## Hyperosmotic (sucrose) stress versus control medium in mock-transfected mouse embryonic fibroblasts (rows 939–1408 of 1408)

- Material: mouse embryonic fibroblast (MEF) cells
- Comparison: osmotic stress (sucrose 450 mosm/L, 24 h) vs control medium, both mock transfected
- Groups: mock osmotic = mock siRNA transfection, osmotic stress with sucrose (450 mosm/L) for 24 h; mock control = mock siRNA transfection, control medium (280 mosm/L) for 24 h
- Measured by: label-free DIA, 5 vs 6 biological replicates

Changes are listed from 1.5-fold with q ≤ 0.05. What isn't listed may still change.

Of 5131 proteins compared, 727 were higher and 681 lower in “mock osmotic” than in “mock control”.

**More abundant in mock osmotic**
- Sema3e | 1.8-fold
- Dido1 | 1.8-fold
- Vim | 1.8-fold
- Kif23 | 1.8-fold
- Rbm14 | 1.8-fold
- Polr1f | 1.8-fold
- Matr3 | 1.8-fold
- Atp6v1h | 1.8-fold
- Bsg | 1.8-fold
- Rpf1 | 1.8-fold
- Helz2 | 1.8-fold
- Pdhx | 1.8-fold
- Srsf7 | 1.8-fold
- Nudt9 | 1.8-fold
- Maoa | 1.8-fold
- Baiap2 | 1.8-fold
- Cisd2 | 1.8-fold
- Nop9 | 1.8-fold
- Keap1 | 1.8-fold
- Pgrmc2 | 1.8-fold
- Paxbp1 | 1.8-fold
- Ddost | 1.8-fold
- Utp3 | 1.8-fold
- Stag1 | 1.8-fold
- Sap18 | 1.8-fold
- Brd2 | 1.8-fold
- Atp6v1a | 1.8-fold
- Utp14a | 1.8-fold
- Pnisr | 1.8-fold
- Rdh11 | 1.8-fold
- Gna13 | 1.8-fold
- Golga7 | 1.7-fold
- Acox1 | 1.7-fold
- Ephx1 | 1.7-fold
- Safb2 | 1.7-fold
- Mrpl45 | 1.7-fold
- Ogdh | 1.7-fold
- Tmem87a | 1.7-fold
- Nolc1 | 1.7-fold
- Nptn | 1.7-fold
- Acin1 | 1.7-fold
- Cdkn2aip | 1.7-fold
- Aldh3b1 | 1.7-fold
- Apbb2 | 1.7-fold
- Hagh | 1.7-fold
- Fam234a | 1.7-fold
- Rab31 | 1.7-fold
- Atp6v1c1 | 1.7-fold
- Fau | 1.7-fold
- Pip5k1c/Pip5k1a | 1.7-fold
- Nectin2 | 1.7-fold
- Hexa | 1.7-fold
- Rbm25 | 1.7-fold
- Ddx49 | 1.7-fold
- Mcl1 | 1.7-fold
- Mpp2 | 1.7-fold
- Hk2 | 1.7-fold
- Ddx5 | 1.7-fold
- Ccna2 | 1.7-fold
- Prpf40a | 1.7-fold
- Arl8b | 1.7-fold
- Tmem201 | 1.7-fold
- Rab14 | 1.7-fold
- Ddx3x | 1.7-fold
- Dhx15 | 1.7-fold
- Zmpste24 | 1.7-fold
- Rab5a | 1.7-fold
- Chchd2 | 1.7-fold
- Ehd4 | 1.7-fold
- Arl1 | 1.7-fold
- Pfkp | 1.7-fold
- Hsph1 | 1.7-fold
- Topors | 1.7-fold
- Axl | 1.7-fold
- Baz1a | 1.7-fold
- Clpx | 1.7-fold
- Imp4 | 1.7-fold
- Nob1 | 1.7-fold
- Utp4 | 1.7-fold
- Itga5 | 1.7-fold
- Lbr | 1.7-fold
- Ano6 | 1.7-fold
- Ogfod3 | 1.7-fold
- Nsmce2 | 1.7-fold
- Rpl7l1 | 1.7-fold
- Letm1 | 1.7-fold
- Pgs1 | 1.7-fold
- Cnnm3 | 1.7-fold
- Srsf3 | 1.7-fold
- Zgpat | 1.7-fold
- Stim1 | 1.7-fold
- Cdca8 | 1.7-fold
- Ppp1r10 | 1.7-fold
- Snrpd3 | 1.7-fold
- Crnkl1 | 1.7-fold
- Slc3a2 | 1.7-fold
- Utp11 | 1.7-fold
- Mbnl2 | 1.7-fold
- Zfand5 | 1.7-fold
- Atp5po | 1.7-fold
- Hspa2 | 1.7-fold
- Srsf10 | 1.7-fold
- Slc25a3 | 1.6-fold
- Mtch2 | 1.6-fold
- Phf23 | 1.6-fold
- Dcaf13 | 1.6-fold
- Akr1b7/Akr1b8 | 1.6-fold
- Mtarc2 | 1.6-fold
- Eif4a3 | 1.6-fold
- Gpx8 | 1.6-fold
- Golga2 | 1.6-fold
- Timm13 | 1.6-fold
- Gtf2h1 | 1.6-fold
- Hspa9 | 1.6-fold
- Acot9 | 1.6-fold
- Slc16a3 | 1.6-fold
- Ifitm2 | 1.6-fold
- Chchd3 | 1.6-fold
- Ephb3 | 1.6-fold
- Tex264 | 1.6-fold
- Top1 | 1.6-fold
- Gaa | 1.6-fold
- Ak2 | 1.6-fold
- Sec14l1 | 1.6-fold
- Cstf1 | 1.6-fold
- Man2a1 | 1.6-fold
- Vdac1 | 1.6-fold
- Atp2b1 | 1.6-fold
- Hspa5 | 1.6-fold
- Rbm15 | 1.6-fold
- Tmtc3 | 1.6-fold
- Wdr43 | 1.6-fold
- Polr3b | 1.6-fold
- Kctd9 | 1.6-fold
- Plin2 | 1.6-fold
- Tra2b | 1.6-fold
- Slc25a4/Slc25a5 | 1.6-fold
- Csnk1d/Csnk1e | 1.6-fold
- Prkcd | 1.6-fold
- Phactr4 | 1.6-fold
- Slc25a5 | 1.6-fold
- P4hb | 1.6-fold
- Rrp9 | 1.6-fold
- Ddx21 | 1.6-fold
- Fam162a | 1.6-fold
- Cgn | 1.6-fold
- Ndufa4 | 1.6-fold
- Nkrf | 1.6-fold
- Vti1a | 1.6-fold
- Man1b1 | 1.6-fold
- Krr1 | 1.6-fold
- Atp6v1b2 | 1.6-fold
- Abhd6 | 1.6-fold
- Cbx8 | 1.6-fold
- Slmap | 1.6-fold
- Rala | 1.6-fold
- Pard6b | 1.6-fold
- Ecsit | 1.6-fold
- Gm2a | 1.6-fold
- Pum3 | 1.6-fold
- Ylpm1 | 1.6-fold
- Atp5f1b | 1.6-fold
- Tmem33 | 1.6-fold
- Hnrnpa1 | 1.6-fold
- Suz12 | 1.6-fold
- Glyr1 | 1.6-fold
- Sptlc1 | 1.6-fold
- Paf1 | 1.6-fold
- Plod2 | 1.6-fold
- Orc2 | 1.6-fold
- Slc7a6 | 1.6-fold
- Asph | 1.6-fold
- Nup88 | 1.6-fold
- Incenp | 1.6-fold
- Uqcrb | 1.6-fold
- Tfip11 | 1.6-fold
- Hmga1 | 1.6-fold
- Rbm34 | 1.6-fold
- Wdr3 | 1.6-fold
- Atp5f1e | 1.6-fold
- Cbx1 | 1.6-fold
- Mrpl49 | 1.6-fold
- Emc1 | 1.6-fold
- Cadm1 | 1.6-fold
- Myo1d | 1.6-fold
- Mrgbp | 1.6-fold
- Hspb1 | 1.6-fold
- Runx1 | 1.6-fold
- Mphosph10 | 1.6-fold
- Ctsb | 1.6-fold
- Rab6a | 1.6-fold
- Faf2 | 1.6-fold
- Zc3h18 | 1.6-fold
- Smarca5 | 1.6-fold
- Racgap1 | 1.5-fold
- Tbl2 | 1.5-fold
- Thoc2 | 1.5-fold
- Nol8 | 1.5-fold
- Rab10 | 1.5-fold
- Ube2j1 | 1.5-fold
- Scamp3 | 1.5-fold
- Ebp | 1.5-fold
- Anapc7 | 1.5-fold
- Nop2 | 1.5-fold
- Tbc1d15 | 1.5-fold
- Igf1r | 1.5-fold
- Ralb | 1.5-fold
- Ugt1a6/Ugt1a7 | 1.5-fold
- Cbx5 | 1.5-fold
- Nup160 | 1.5-fold
- Fbxo6 | 1.5-fold
- Plcd3 | 1.5-fold
- Mta2 | 1.5-fold
- Tmx1 | 1.5-fold
- Mthfd1l | 1.5-fold
- Pom121 | 1.5-fold
- Ranbp2 | 1.5-fold
- Nsrp1 | 1.5-fold
- Mak16 | 1.5-fold
- Hadha | 1.5-fold
- Bmp2k | 1.5-fold
- Tufm | 1.5-fold
- Vapa | 1.5-fold
- Bag3 | 1.5-fold
- Aurkb | 1.5-fold
- Nampt | 1.5-fold
- Hs2st1 | 1.5-fold
- Rcl1 | 1.5-fold
- F11r | 1.5-fold
- Ik | 1.5-fold
- Pdcd11 | 1.5-fold
- Gtf3c4 | 1.5-fold
- Jade1 | 1.5-fold
- Nmt2 | 1.5-fold
- Atp5f1c | 1.5-fold
- Raly | 1.5-fold
- Ilf2 | 1.5-fold
- Tpr | 1.5-fold
- Oat | 1.5-fold
- Srsf6 | 1.5-fold
- Galnt10 | 1.5-fold
- Cux1 | 1.5-fold
- Ncbp1 | 1.5-fold
- Pgam5 | 1.5-fold
- Dbt | 1.5-fold
- Sec11a | 1.5-fold
- Spn | 1.5-fold
- Tmem245 | 1.5-fold
- Hccs | 1.5-fold
- Tecr | 1.5-fold
- Vdac2 | 1.5-fold
- Prkcsh | 1.5-fold
- Slc25a20 | 1.5-fold
- Mybbp1a | 1.5-fold
- Slc1a5 | 1.5-fold
- Npc2 | 1.5-fold

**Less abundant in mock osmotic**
- Ppp4r3b | 1.7-fold
- Ywhaq | 1.7-fold
- Nek9 | 1.7-fold
- Cbx6 | 1.7-fold
- Trio | 1.7-fold
- Rps28 | 1.7-fold
- Plin3 | 1.7-fold
- Cops7a | 1.7-fold
- Txnrd1 | 1.7-fold
- Rpp25l | 1.7-fold
- Cog5 | 1.7-fold
- Rpap3 | 1.7-fold
- Pola1 | 1.7-fold
- Xpo5 | 1.7-fold
- Gmppa | 1.7-fold
- Uri1 | 1.7-fold
- Nsfl1c | 1.7-fold
- Cbl | 1.7-fold
- Taok1 | 1.7-fold
- Spr | 1.7-fold
- Lrch3 | 1.7-fold
- Cotl1 | 1.7-fold
- Elp2 | 1.7-fold
- Psme3 | 1.7-fold
- Nedd1 | 1.7-fold
- Usp47 | 1.7-fold
- Dync1i2 | 1.7-fold
- Pir | 1.7-fold
- Ube3c | 1.7-fold
- Dctn1 | 1.7-fold
- Homer3 | 1.7-fold
- Ptma | 1.7-fold
- Cmpk1 | 1.7-fold
- Gpx4 | 1.7-fold
- Ubxn1 | 1.7-fold
- Nme2 | 1.7-fold
- Tubb2b | 1.7-fold
- Rps6ka4 | 1.7-fold
- Anp32a | 1.7-fold
- Mdh1 | 1.7-fold
- Mapk3 | 1.7-fold
- Trappc3 | 1.7-fold
- Nudcd1 | 1.7-fold
- Nit2 | 1.7-fold
- Cdc42ep1 | 1.7-fold
- Zfx | 1.7-fold
- Ppp4c | 1.7-fold
- Wdhd1 | 1.7-fold
- Ppme1 | 1.7-fold
- Naxe | 1.7-fold
- Q3U6N9 UPF0488 protein C8orf33 homolog | 1.7-fold
- Trmt1 | 1.7-fold
- Capn2 | 1.7-fold
- Cdc16 | 1.7-fold
- Plcb3 | 1.7-fold
- Fkbp1a | 1.7-fold
- Klhl9 | 1.7-fold
- Anxa8 | 1.7-fold
- Ppm1b | 1.7-fold
- Tacc2 | 1.7-fold
- Ppia | 1.7-fold
- Ppm1a | 1.7-fold
- Spag7 | 1.7-fold
- Gdpd1 | 1.7-fold
- Eif3k | 1.7-fold
- Msh6 | 1.7-fold
- Arvcf | 1.7-fold
- Ttc4 | 1.7-fold
- Dbnl | 1.7-fold
- Aip | 1.7-fold
- Setd3 | 1.7-fold
- Fkbp5 | 1.6-fold
- Gsdmd | 1.6-fold
- Pdxk | 1.6-fold
- Ube2v2 | 1.6-fold
- Dctn3 | 1.6-fold
- Bckdk | 1.6-fold
- Blmh | 1.6-fold
- Gmppb | 1.6-fold
- Cacul1 | 1.6-fold
- Prps1 | 1.6-fold
- Rps21 | 1.6-fold
- Pus7 | 1.6-fold
- Hdgfl3 | 1.6-fold
- Vps52 | 1.6-fold
- Ap3s1 | 1.6-fold
- Gstm1 | 1.6-fold
- Htt | 1.6-fold
- Elp4 | 1.6-fold
- Prim1 | 1.6-fold
- Naa30 | 1.6-fold
- Dnajc2 | 1.6-fold
- Rps6kb1 | 1.6-fold
- Vbp1 | 1.6-fold
- Arl2 | 1.6-fold
- Cnot2 | 1.6-fold
- Prpsap2 | 1.6-fold
- Cnot6 | 1.6-fold
- Txn | 1.6-fold
- Aak1 | 1.6-fold
- Qdpr | 1.6-fold
- Aldh16a1 | 1.6-fold
- Pole | 1.6-fold
- Capn1 | 1.6-fold
- Pclaf | 1.6-fold
- Brap | 1.6-fold
- Tkfc | 1.6-fold
- Sae1 | 1.6-fold
- Rfc2 | 1.6-fold
- Asf1b | 1.6-fold
- Dnmt1 | 1.6-fold
- Elmo2 | 1.6-fold
- Rplp1 | 1.6-fold
- Rexo2 | 1.6-fold
- Ppp6r3 | 1.6-fold
- Psma4 | 1.6-fold
- Ggct | 1.6-fold
- Ak1 | 1.6-fold
- Chtf18 | 1.6-fold
- Anp32b | 1.6-fold
- Slain2 | 1.6-fold
- Cast | 1.6-fold
- Znf512 | 1.6-fold
- Gstp1 | 1.6-fold
- Ass1 | 1.6-fold
- Usp10 | 1.6-fold
- Tln1 | 1.6-fold
- Fbln2 | 1.6-fold
- Map2k2 | 1.6-fold
- Arhgdia | 1.6-fold
- Myh9 | 1.6-fold
- Rps27/Rps27l | 1.6-fold
- Mrtfb | 1.6-fold
- Dpp3 | 1.6-fold
- Anxa7 | 1.6-fold
- Map6 | 1.6-fold
- Tsnax | 1.6-fold
- Ppp1r9b | 1.6-fold
- Timmdc1 | 1.6-fold
- Chmp3 | 1.6-fold
- Dhx33 | 1.6-fold
- Eloc | 1.6-fold
- Ppp2r5a | 1.6-fold
- Ube2k | 1.6-fold
- Elp3 | 1.6-fold
- Pitpnb | 1.6-fold
- Gfpt1 | 1.6-fold
- Gulp1 | 1.6-fold
- Lancl1 | 1.6-fold
- Scyl2 | 1.6-fold
- Sh3bgrl3 | 1.6-fold
- Uba3 | 1.6-fold
- Pdap1 | 1.6-fold
- Samhd1 | 1.6-fold
- Marcks | 1.6-fold
- Arhgef1 | 1.6-fold
- Dpf2 | 1.5-fold
- Map3k7 | 1.5-fold
- Cwf19l1 | 1.5-fold
- Usp15 | 1.5-fold
- Myh11/Myh9 | 1.5-fold
- Rif1 | 1.5-fold
- Oga | 1.5-fold
- Ap3m1 | 1.5-fold
- Rfc5 | 1.5-fold
- Znhit6 | 1.5-fold
- Cdc37 | 1.5-fold
- Eps15l1 | 1.5-fold
- Pdcl3 | 1.5-fold
- Cmtr1 | 1.5-fold
- Cops3 | 1.5-fold
- Decr2 | 1.5-fold
- Tuba1a | 1.5-fold
- Kpna6 | 1.5-fold
- Mvp | 1.5-fold
- Rrm1 | 1.5-fold
- Ppil1 | 1.5-fold
- Mdc1 | 1.5-fold
- Fn1 | 1.5-fold
- Eif2b5 | 1.5-fold
- Adsl | 1.5-fold
- Lypla2 | 1.5-fold
- Armc6 | 1.5-fold
- Chmp5 | 1.5-fold
- Adss2 | 1.5-fold
- Impdh2 | 1.5-fold
- Syne3 | 1.5-fold
- Copg2 | 1.5-fold
- Hmgb2 | 1.5-fold
- Ltv1 | 1.5-fold
- Hectd1 | 1.5-fold
- Gipc1 | 1.5-fold
- Hspa14 | 1.5-fold
- Txlna | 1.5-fold
- Myl12b | 1.5-fold
- Psmb1 | 1.5-fold
- Rcc2 | 1.5-fold
- Arf5 | 1.5-fold
- Rbms1 | 1.5-fold
- Pdlim7 | 1.5-fold
- Clic1 | 1.5-fold
- Nudc | 1.5-fold
- Asl | 1.5-fold
- Mad2l1 | 1.5-fold
- Arfgap1 | 1.5-fold
- Snx6 | 1.5-fold
- Akr7a2 | 1.5-fold
- Cdk5rap3 | 1.5-fold
- Ubr4 | 1.5-fold
- Col12a1 | 1.5-fold
- Snx12 | 1.5-fold
- Myg1 | 1.5-fold
- Psmd1 | 1.5-fold
- Znf706 | 1.5-fold